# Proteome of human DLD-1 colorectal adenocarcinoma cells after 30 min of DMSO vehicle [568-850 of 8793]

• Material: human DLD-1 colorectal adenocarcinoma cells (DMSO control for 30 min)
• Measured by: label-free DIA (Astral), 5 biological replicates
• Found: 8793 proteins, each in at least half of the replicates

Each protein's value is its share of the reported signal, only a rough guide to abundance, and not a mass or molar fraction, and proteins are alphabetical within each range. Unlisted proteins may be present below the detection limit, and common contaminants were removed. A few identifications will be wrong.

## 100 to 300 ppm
• AARS1 Alanine--tRNA ligase, cytoplasmic
• ABHD14B Putative protein-lysine deacylase ABHD14B
• ACO2 Aconitate hydratase, mitochondrial
• ACP1 Low molecular weight phosphotyrosine protein phosphatase
• ACTR1A Alpha-centractin
• ACTR2 Actin-related protein 2
• ACTR3 Actin-related protein 3
• ADH5 Alcohol dehydrogenase class-3
• AIFM1 Apoptosis-inducing factor 1, mitochondrial
• AK1 Adenylate kinase isoenzyme 1
• ALDH1B1 Aldehyde dehydrogenase X, mitochondrial
• ANXA6 Annexin A6
• API5 Apoptosis inhibitor 5
• ARHGDIA Rho GDP-dissociation inhibitor 1
• ARPC3 Actin-related protein 2/3 complex subunit 3
• ATP5PB ATP synthase peripheral stalk subunit b, mitochondrial
• ATP5PD ATP synthase peripheral stalk subunit d, mitochondrial
• ATP5PO ATP synthase peripheral stalk subunit OSCP, mitochondrial
• ATP6V1B2 V-type proton ATPase subunit B, brain isoform
• BAG2 BAG family molecular chaperone regulator 2
• BCAP31 B-cell receptor-associated protein 31
• BCLAF1 Bcl-2-associated transcription factor 1
• BLVRB Flavin reductase (NADPH)
• BRIX1 Ribosome biogenesis protein BRX1 homolog
• BUB3 Mitotic checkpoint protein BUB3
• CAD Multifunctional protein CAD
• CAND1 Cullin-associated NEDD8-dissociated protein 1
• CAPN2 Calpain-2 catalytic subunit
• CAPZA2 F-actin-capping protein subunit alpha-2
• CARM1 Histone-arginine methyltransferase CARM1
• CAST Calpastatin
• CBX5 Chromobox protein homolog 5
• CDC37 Hsp90 co-chaperone Cdc37
• CDK1 Cyclin-dependent kinase 1
• CDV3 Protein CDV3 homolog
• CHORDC1 Cysteine and histidine-rich domain-containing protein 1
• CIRBP Cold-inducible RNA-binding protein
• CKAP4 Cytoskeleton-associated protein 4
• CNN2 Calponin-2
• CNPY2 Protein canopy homolog 2
• COMT Catechol O-methyltransferase
• COPA Coatomer subunit alpha
• COPB1 Coatomer subunit beta
• COPE Coatomer subunit epsilon
• COPZ1 Coatomer subunit zeta-1
• CORO1C Coronin-1C
• COTL1 Coactosin-like protein
• COX5A Cytochrome c oxidase subunit 5A, mitochondrial
• COX6C Cytochrome c oxidase subunit 6C
• COX7A2 Cytochrome c oxidase subunit 7A2, mitochondrial
• CPSF6 Cleavage and polyadenylation specificity factor subunit 6
• CS Citrate synthase, mitochondrial
• CSNK2A1 Casein kinase II subunit alpha
• CTNNB1 Catenin beta-1
• CTNND1 Catenin delta-1
• CTTN Src substrate cortactin
• CYB5R3 NADH-cytochrome b5 reductase 3
• CYC1 Cytochrome c1, heme protein, mitochondrial
• DAD1 Dolichyl-diphosphooligosaccharide--protein glycosyltransferase subunit DAD1
• DDX18 ATP-dependent RNA helicase DDX18
• DHCR7 7-dehydrocholesterol reductase
• DHX15 ATP-dependent RNA helicase DHX15
• DKC1 H/ACA ribonucleoprotein complex subunit DKC1
• DNAJA1 DnaJ homolog subfamily A member 1
• DNM2 Dynamin-2
• DNPH1 5-hydroxymethyl-dUMP N-hydrolase
• DOCK7 Dedicator of cytokinesis protein 7
• DPP3 Dipeptidyl peptidase 3
• DYNC1H1 Cytoplasmic dynein 1 heavy chain 1
• DYNC1I2 Cytoplasmic dynein 1 intermediate chain 2
• DYNC1LI1 Cytoplasmic dynein 1 light intermediate chain 1
• EDF1 Endothelial differentiation-related factor 1
• EEF1E1 Eukaryotic translation elongation factor 1 epsilon-1
• EIF2S1 Eukaryotic translation initiation factor 2 subunit 1
• EIF3A Eukaryotic translation initiation factor 3 subunit A
• EIF3C Eukaryotic translation initiation factor 3 subunit C
• EIF3D Eukaryotic translation initiation factor 3 subunit D
• EIF3E Eukaryotic translation initiation factor 3 subunit E
• EIF3F Eukaryotic translation initiation factor 3 subunit F
• EIF3G Eukaryotic translation initiation factor 3 subunit G
• EIF3J Eukaryotic translation initiation factor 3 subunit J
• EIF3K Eukaryotic translation initiation factor 3 subunit K
• EIF3L Eukaryotic translation initiation factor 3 subunit L
• EIF4G1 Eukaryotic translation initiation factor 4 gamma 1
• EIF5B Eukaryotic translation initiation factor 5B
• ELAVL1 ELAV-like protein 1
• EPRS1 Bifunctional glutamate/proline--tRNA ligase
• ERGIC2 Endoplasmic reticulum-Golgi intermediate compartment protein 2
• ERP44 Endoplasmic reticulum resident protein 44
• ETFA Electron transfer flavoprotein subunit alpha, mitochondrial
• ETFB Electron transfer flavoprotein subunit beta
• FAF2 FAS-associated factor 2
• FARSB Phenylalanine--tRNA ligase beta subunit
• GAR1 H/ACA ribonucleoprotein complex subunit 1
• GARS1 Glycine--tRNA ligase
• GATD3 Glutamine amidotransferase-like class 1 domain-containing protein 3, mitochondrial
• GET3 ATPase GET3
• GLRX3 Glutaredoxin-3
• GLUD1 Glutamate dehydrogenase 1, mitochondrial
• GMPS GMP synthase [glutamine-hydrolyzing]
• GNB2 Guanine nucleotide-binding protein G(I)/G(S)/G(T) subunit beta-2
• GRPEL1 GrpE protein homolog 1, mitochondrial
• GRSF1 G-rich sequence factor 1
• GSN Gelsolin
• GSPT1 Eukaryotic peptide chain release factor GTP-binding subunit ERF3A
• GSR Glutathione reductase, mitochondrial
• GTPBP4 GTP-binding protein 4
• HADH Hydroxyacyl-coenzyme A dehydrogenase, mitochondrial
• HADHA Trifunctional enzyme subunit alpha, mitochondrial
• HADHB Trifunctional enzyme subunit beta, mitochondrial
• HARS1 Histidine--tRNA ligase, cytoplasmic
• HAT1 Histone acetyltransferase type B catalytic subunit
• HDLBP Vigilin
• HLA-A HLA class I histocompatibility antigen, A alpha chain
• HLA-C HLA class I histocompatibility antigen, C alpha chain
• HM13 Signal peptide peptidase
• HMGB3 High mobility group protein B3
• HNRNPH2 Heterogeneous nuclear ribonucleoprotein H2
• HNRNPH3 Heterogeneous nuclear ribonucleoprotein H3
• HSP90AB4P Putative heat shock protein HSP 90-beta 4
• IARS1 Isoleucine--tRNA ligase, cytoplasmic
• IDE Insulin-degrading enzyme
• IDH2 Isocitrate dehydrogenase [NADP], mitochondrial
• IDH3A Isocitrate dehydrogenase [NAD] subunit alpha, mitochondrial
• IMMT MICOS complex subunit MIC60
• ITGB1 Integrin beta-1
• JPT2 Jupiter microtubule associated homolog 2
• KARS1 Lysine--tRNA ligase
• KIF5B Kinesin-1 heavy chain
• KPNA2 Importin subunit alpha-1
• LAMP1 Lysosome-associated membrane glycoprotein 1
• LMNB2 Lamin-B2
• LSM8 U6 snRNA-associated Sm-like protein LSm8
• LTA4H Leukotriene A-4 hydrolase
• MAGOHB/MAGOH Protein mago nashi homolog 2
• MCFD2 Multiple coagulation factor deficiency protein 2
• MCM2 DNA replication licensing factor MCM2
• MCM4 DNA replication licensing factor MCM4
• MCM6 DNA replication licensing factor MCM6
• MCM7 DNA replication licensing factor MCM7
• ME1 NADP-dependent malic enzyme
• MRPL12 Large ribosomal subunit protein bL12m
• MRTO4 mRNA turnover protein 4 homolog
• MSN Moesin
• MTCH2 Mitochondrial carrier homolog 2
• MYCBP c-Myc-binding protein
• MYO1C Unconventional myosin-Ic
• NANS N-acetylneuraminate-9-phosphate synthase
• NAPA Alpha-soluble NSF attachment protein
• NDUFA4 Cytochrome c oxidase subunit NDUFA4
• NDUFA5 NADH dehydrogenase [ubiquinone] 1 alpha subcomplex subunit 5
• NDUFA8 NADH dehydrogenase [ubiquinone] 1 alpha subcomplex subunit 8
• NDUFAB1 Acyl carrier protein, mitochondrial
• NIBAN2 Protein Niban 2
• NMT1 Glycylpeptide N-tetradecanoyltransferase 1
• NOP56 Nucleolar protein 56
• NOP58 Nucleolar protein 58
• NPM3 Nucleoplasmin-3
• OSTC Oligosaccharyltransferase complex subunit OSTC
• OTUB1 Ubiquitin thioesterase OTUB1
• PAFAH1B3 Platelet-activating factor acetylhydrolase IB subunit alpha1
• PDAP1 28 kDa heat- and acid-stable phosphoprotein
• PDCD6IP Programmed cell death 6-interacting protein
• PEA15 Astrocytic phosphoprotein PEA-15
• PFDN2 Prefoldin subunit 2
• PFDN5 Prefoldin subunit 5
• PFKP ATP-dependent 6-phosphofructokinase, platelet type
• PGM2 Phosphopentomutase
• PHIP PH-interacting protein
• PNP Purine nucleoside phosphorylase
• POLD1 DNA polymerase delta catalytic subunit
• POLR1C DNA-directed RNA polymerases I and III subunit RPAC1
• PPA2 Inorganic pyrophosphatase 2, mitochondrial
• PPIL1 Peptidyl-prolyl cis-trans isomerase-like 1
• PPL Periplakin
• PPM1G Protein phosphatase 1G
• PPP2CA Serine/threonine-protein phosphatase 2A catalytic subunit alpha isoform
• PPP2CB Serine/threonine-protein phosphatase 2A catalytic subunit beta isoform
• PRDX4 Peroxiredoxin-4
• PRPF19 Pre-mRNA-processing factor 19
• PRPF8 Pre-mRNA-processing-splicing factor 8
• PSMA1 Proteasome subunit alpha type-1
• PSMA4 Proteasome subunit alpha type-4
• PSMB5 Proteasome subunit beta type-5
• PSMB6 Proteasome subunit beta type-6
• PSMB7 Proteasome subunit beta type-7
• PSMC2 26S proteasome regulatory subunit 7
• PSMC3 26S proteasome regulatory subunit 6A
• PSMC4 26S proteasome regulatory subunit 6B
• PSMC5 26S proteasome regulatory subunit 8
• PSMC6 26S proteasome regulatory subunit 10B
• PSMD1 26S proteasome non-ATPase regulatory subunit 1
• PSMD11 26S proteasome non-ATPase regulatory subunit 11
• PSMD3 26S proteasome non-ATPase regulatory subunit 3
• PSME3 Proteasome activator complex subunit 3
• PSPH Phosphoserine phosphatase
• PUF60 Poly(U)-binding-splicing factor PUF60
• RAB11B Ras-related protein Rab-11B
• RAB14 Ras-related protein Rab-14
• RAB2A Ras-related protein Rab-2A
• RAB5C Ras-related protein Rab-5C
• RAC1 Ras-related C3 botulinum toxin substrate 1
• RAD23B UV excision repair protein RAD23 homolog B
• RALY RNA-binding protein Raly
• RARS1 Arginine--tRNA ligase, cytoplasmic
• RBBP4 Histone-binding protein RBBP4
• RCC2 Protein RCC2
• RHOA Transforming protein RhoA
• RNH1 Ribonuclease inhibitor
• RPA2 Replication protein A 32 kDa subunit
• RPA3 Replication protein A 14 kDa subunit
• RPL36A Large ribosomal subunit protein eL42
• RPL37A Large ribosomal subunit protein eL43
• RPS23 Small ribosomal subunit protein uS12
• RRBP1 Ribosome-binding protein 1
• RUVBL1 RuvB-like 1
• RUVBL2 RuvB-like 2
• SAFB2 Scaffold attachment factor B2
• SAR1A Small COPII coat GTPase SAR1A
• SARNP SAP domain-containing ribonucleoprotein
• SARS1 Serine--tRNA ligase, cytoplasmic
• SBDS Ribosome maturation protein SBDS
• SEC23B Protein transport protein Sec23B
• SEC61A1 Protein transport protein Sec61 subunit alpha isoform 1
• SEPTIN2 Septin-2
• SF3A1 Splicing factor 3A subunit 1
• SF3B1 Splicing factor 3B subunit 1
• SF3B2 Splicing factor 3B subunit 2
• SF3B4 Splicing factor 3B subunit 4
• SLC1A5 Neutral amino acid transporter B(0)
• SLC25A1 Tricarboxylate transport protein, mitochondrial
• SMAD2 Mothers against decapentaplegic homolog 2
• SNRNP200 U5 small nuclear ribonucleoprotein 200 kDa helicase
• SNRPA U1 small nuclear ribonucleoprotein A
• SNRPC U1 small nuclear ribonucleoprotein C
• SNRPD2 Small nuclear ribonucleoprotein Sm D2
• SNRPD3 Small nuclear ribonucleoprotein Sm D3
• SNRPF Small nuclear ribonucleoprotein F
• SNRPGP15/SNRPG Putative small nuclear ribonucleoprotein G-like protein 15
• SOD2 Superoxide dismutase [Mn], mitochondrial
• SPCS2 Signal peptidase complex subunit 2
• SPTBN1 Spectrin beta chain, non-erythrocytic 1
• SRM Spermidine synthase
• SRP54 Signal recognition particle subunit SRP54
• SRP72 Signal recognition particle subunit SRP72
• SRRM2 Serine/arginine repetitive matrix protein 2
• SRRT Serrate RNA effector molecule homolog
• SRSF10 Serine/arginine-rich splicing factor 10
• SRSF5 Serine/arginine-rich splicing factor 5
• SRSF6 Serine/arginine-rich splicing factor 6
• SRSF9 Serine/arginine-rich splicing factor 9
• SSR3 Translocon-associated protein subunit gamma
• STOML2 Stomatin-like protein 2, mitochondrial
• STRAP Serine-threonine kinase receptor-associated protein
• SUMO1 Small ubiquitin-related modifier 1
• SYPL1 Synaptophysin-like protein 1
• TIMM44 Mitochondrial import inner membrane translocase subunit TIM44
• TMA7 Translation machinery-associated protein 7
• TMED2 Transmembrane emp24 domain-containing protein 2
• TMED7 Transmembrane emp24 domain-containing protein 7
• TMEM33 Transmembrane protein 33
• TMT1B Thiol S-methyltransferase TMT1B
• TNPO1 Transportin-1
• TOMM22 Mitochondrial import receptor subunit TOM22 homolog
• TOP1 DNA topoisomerase 1
• TPD52 Tumor protein D52
• TRMT112 Multifunctional methyltransferase subunit TRM112-like protein
• TTC1 Tetratricopeptide repeat protein 1
• U2AF1L4 Splicing factor U2AF 26 kDa subunit
• U2SURP U2 snRNP-associated SURP motif-containing protein
• UBA2 SUMO-activating enzyme subunit 2
• UBAP2L Ubiquitin-associated protein 2-like
• UBE2D1 Ubiquitin-conjugating enzyme E2 D1
• UBE2I SUMO-conjugating enzyme UBC9
• UBE2K Ubiquitin-conjugating enzyme E2 K
• UBQLN1 Ubiquilin-1
• UGP2 UTP--glucose-1-phosphate uridylyltransferase
• UQCRFS1 Cytochrome b-c1 complex subunit Rieske, mitochondrial
• VARS1 Valine--tRNA ligase
• VDAC3 Non-selective voltage-gated ion channel VDAC3
• VPS18 Vacuolar protein sorting-associated protein 18 homolog
• VPS35 Vacuolar protein sorting-associated protein 35
• ZNF143 Zinc finger protein 143